4-Acetamidobenzoic acid

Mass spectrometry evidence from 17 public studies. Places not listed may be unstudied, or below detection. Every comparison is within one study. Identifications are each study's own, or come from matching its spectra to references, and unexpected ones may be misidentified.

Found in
blood plasma (Homo sapiens)  2 studies
feces (Homo sapiens)  2 studies
urine (Homo sapiens)  2 studies
feces (Mus musculus)  2 studies
feces (Ceratotherium simum simum)  1 study
vaginal fluid (Homo sapiens)  1 study
spleen B cells (Mus musculus)  1 study
colon mucosa (Mus musculus)  1 study
cultured cells (Nigrospora oryzae)  1 study
rumen fluid (Ovis aries)  1 study
urine (Rattus norvegicus)  1 study
blood plasma (Rattus norvegicus)  1 study
feces (microbial community with Homo sapiens)  1 study